# Canis lupus EI24 – EI24, autophagy associated transmembrane protein

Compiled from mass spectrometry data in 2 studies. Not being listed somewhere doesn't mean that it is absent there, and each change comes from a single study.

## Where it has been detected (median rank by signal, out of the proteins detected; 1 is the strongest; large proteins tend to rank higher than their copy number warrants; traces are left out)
endothelial colony-forming cells | #2100 of 7200 (1 study)

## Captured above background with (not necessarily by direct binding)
claudin 11 pull-down vs GFP alone [anti-GFP pull-downs from MDCK-C7 cells expressing tagged human claudins or GFP]: 2.9× (n=4)
claudin 12 pull-down vs GFP alone [anti-GFP pull-downs from MDCK-C7 cells expressing tagged human claudins or GFP]: 4.9× (n=4)
claudin 5 pull-down vs GFP alone [anti-GFP pull-downs from MDCK-C7 cells expressing tagged human claudins or GFP]: 6.6× (n=4)